# Caenorhabditis elegans nadk-2 – NAD kinase 2, mitochondrial [Q9XXI5]

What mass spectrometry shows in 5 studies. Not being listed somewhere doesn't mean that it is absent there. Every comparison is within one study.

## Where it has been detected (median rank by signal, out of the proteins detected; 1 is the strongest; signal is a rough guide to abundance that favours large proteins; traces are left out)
• young adult; no. 2500 of 4900 (1 study)
• whole animal; no. 3000 of 5200 (2 studies, 2500 to 3400)
• whole organism; no. 3100 of 5300 (1 study)

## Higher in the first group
• 200 µg/mL silica nanoparticles vs water mock control — whole 4-day-old adult Caenorhabditis elegans EG1285 unc-47p::GFP GABAergic reporter worms — 1.7x (n=6)